## truB tRNA pseudouridine synthase B, Akkermansia muciniphila

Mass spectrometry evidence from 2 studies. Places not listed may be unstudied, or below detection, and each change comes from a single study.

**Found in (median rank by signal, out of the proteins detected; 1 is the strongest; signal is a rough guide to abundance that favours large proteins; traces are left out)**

- cultured cells — rank 840 of 1500 (1 study)

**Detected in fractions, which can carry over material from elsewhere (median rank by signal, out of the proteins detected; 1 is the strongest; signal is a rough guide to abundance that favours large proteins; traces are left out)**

- cultured cells, extracellular vesicles — rank 260 of 1200 (1 study)

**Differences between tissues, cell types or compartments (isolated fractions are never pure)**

- extracellular vesicles vs EV-free supernatant, in secreted fractions of Akkermansia muciniphila culture medium: 2.6-fold higher (n=3)